# Bordetella pertussis rpsU – Small ribosomal subunit protein bS21 [Q7VWM3]

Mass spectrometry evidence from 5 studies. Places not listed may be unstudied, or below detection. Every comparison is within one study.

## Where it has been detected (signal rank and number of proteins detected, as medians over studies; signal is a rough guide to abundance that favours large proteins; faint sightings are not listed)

  cultured cells [#340 of 1500 (3 studies, 86 to 910)]

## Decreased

  JN1 rplN 5'-UTR mutant vs wild type, in Bordetella pertussis Tohama I bacterial cells grown in Stainer-Scholte medium: 2.6x (n=3)
  18 h 45 min vs 12 h of batch culture, in Bordetella pertussis Tohama I cells from batch bioreactor cultures in chemically defined Stainer-Scholte-derived medium: 1.7x (n=3)